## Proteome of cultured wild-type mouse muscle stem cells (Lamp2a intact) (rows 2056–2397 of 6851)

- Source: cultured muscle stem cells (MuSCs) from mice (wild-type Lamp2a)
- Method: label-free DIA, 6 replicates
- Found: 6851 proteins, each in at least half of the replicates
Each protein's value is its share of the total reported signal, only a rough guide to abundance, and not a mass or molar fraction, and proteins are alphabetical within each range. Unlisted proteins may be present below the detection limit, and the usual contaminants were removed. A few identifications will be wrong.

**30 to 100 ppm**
- Aaas
- Aatf
- Abcf3
- Ablim1
- Acsl4
- Actr1b
- Acvr1
- Adpgk
- Ahcyl1
- Akr1c13
- Akr7a2
- Akt2
- Alad
- Alkbh3
- Alox5
- Amacr
- Anapc1
- Ankfy1
- Anln
- Anxa3
- Apeh
- Arfgap2
- Arfip1
- Arhgef6/Arhgef7
- Arid1a
- Arih1
- Arl2
- Ascc1
- Atf7ip
- Atp13a1
- Atp5me
- Atp5pf
- Atrx
- Babam2
- Bccip
- Bod1l
- Bpnt2
- Cab39
- Carnmt1
- Cdc123
- Cdc23
- Cdc40
- Cdk11b
- Cdk7
- Cdk9
- Cebpz
- Cers2
- Cggbp1
- Chrnb1
- Cnot10
- Cnot7
- Cops4
- Cops7a
- Cops8
- Copz1
- Cpox
- Cryz
- Csrp3
- Cul2
- Cul4a
- Cul4b
- Cul7
- Cux1
- Dag1
- Dbt
- Dcaf7
- Dcps
- Ddx27
- Derpc
- Dipk2a
- Dmpk
- Dnajc9
- Dnttip2
- Dpf2
- Dynlt3
- Eea1
- Ehbp1
- Eif2b5
- Elp3
- Elp4
- Emc7
- Emg1
- ENSEMBL:ENSBTAP00000018574
- ENSEMBL:ENSBTAP00000034412
- Ephx1
- Eps15l1
- Erbin
- Erlin2
- Eya3
- Fam98a
- Fech
- Fnta
- Frg1
- Fth1
- Ftsj3
- Fundc2
- Fyttd1
- Gamt
- Gapvd1
- Gatad2b
- Gemin5
- Glipr2
- Glyr1
- Gnai1/Gnai2/Gnao1/…
- Grhl2
- Grk2
- Grsf1
- Gtf2b
- Gtf3c1
- Hbs1l
- Hdhd2
- Hectd1
- Hells
- Hgs
- Hmbs
- Hs1bp3
- Hspa12a
- Hspa2
- Hypk
- Igbp1
- Igf2bp3
- Imp4
- Ints12
- Iqsec2/Iqsec1
- Itsn1
- Iws1
- Kdm2a
- Klb
- Kpna1
- Kpna4
- Kpna6
- Larp4b
- Las1l
- Lbh
- Lias
- Lmf2
- Lpin3
- Lrpap1
- Lrrc40
- Lsm14b
- Lypla1
- Man2a2
- Map1lc3a/Map1lc3b
- Map2k2
- Map2k3
- Map2k4
- Map4k4
- Mapk3
- Mcts1
- Med16
- Med23
- Med24
- Mfn1
- Milr1
- Mkrn2
- Mms19
- Morc3
- Morf4l1
- Mrpl16
- Mrpl28
- Mrpl30
- Mrpl38
- Mrpl47
- Mrpl55
- Mrpl9
- Mrps21
- Mrps22
- Mrps26
- Mrps31
- Mrps35
- Mtcl2
- Mtpap
- Mycbp
- Myl6b
- Naa10
- Naa35
- Nck1
- Ncoa5
- Ncor2
- Ndufa12
- Ndufa7
- Ndufa9
- Ndufaf1
- Ndufb3
- Ndufb7
- Ndufs4
- Nit2
- Nmral1
- Noc4l
- Nol10
- Nol6
- Nol9
- Nqo1
- Nsa2
- Nsf
- Ntmt1
- Nudt3
- Nup107
- Nup160
- Nup35
- Nutf2
- Obscn
- Osgep
- P10404, MLV-related proviral Env polyprotein
- Pak1ip1
- Papola
- Parn
- Pbrm1
- Phf6
- Pitpnb
- Pitrm1
- Plpbp
- Plrg1
- Pml
- Pno1
- Pogz
- Polr1a
- Ppm1b
- Ppp1cc
- Ppp2r2a
- Ppp4c
- Ppp4r1
- Ppp6r1
- Ppwd1
- Prc1
- Prkaa1
- Prps1
- Ptbp3
- Ptgr3
- Ptpn11
- Ptpn12
- Ptpn23
- Ptrh2
- Pycr3
- Q91V76, Ester hydrolase C11orf54 homolog
- Qdpr
- Qrich1
- Rab14
- Rab21
- Rab3gap2
- Rab3ip
- Rabgap1
- Rad23a
- Rad50
- Rala/Ralb
- Rap1b
- Rbbp6
- Rbm10
- Rbmx
- Reep3
- Rhot2
- Rin1
- Rnf40
- Rpap3
- Rpl7l1
- Rps19bp1
- Rps6ka1/Rps6ka3
- Rps6ka3
- Rragd/Rragc
- Rrp15
- Rrp1b
- Rrp7a
- Rsl24d1
- Runx2
- Scamp3
- Scrn3
- Scyl1
- Sdhb
- Sec16a
- Sec23b
- Sec24a
- Sec63
- Serpinf1
- Sf3b4
- Slc16a1
- Slc25a12
- Slx9
- Smad2
- Smap1
- Smarcc2
- Smndc1
- Snrnp27
- Sorcs2
- Spats2l
- Specc1l
- Srsf4
- Ssbp1
- St3gal5
- Stat3
- Sun1
- Tbcc
- Tbcd
- Tbl1x
- Tex10
- Tfpt
- Thoc2
- Thoc6
- Tial1
- Tjp2
- Tma7
- Tmem14c
- Tmem65
- Tmod3
- Tnik/Map4k4/Mink1
- Tomm22
- Tp53bp1
- Tpp1
- Trim3
- Tsen34
- Tsg101
- Tsnax
- Txndc9
- Ubap1
- Ube2c
- Ube2e1/Ube2e3
- Ube2r2
- Ubl7
- Ubp1
- Ubr5
- Uchl3
- Uqcrh
- Urod
- Uros
- Utp14a
- Utp20
- Utp3
- Utp4
- Utp6
- Vps25
- Vps29
- Vps4b
- Vta1
- Wdr11
- Wdr3
- Wdr33
- Wdr35
- Wdr4
- Wipi1
- Xrcc5
- Znf516
- Znf622
- Znf638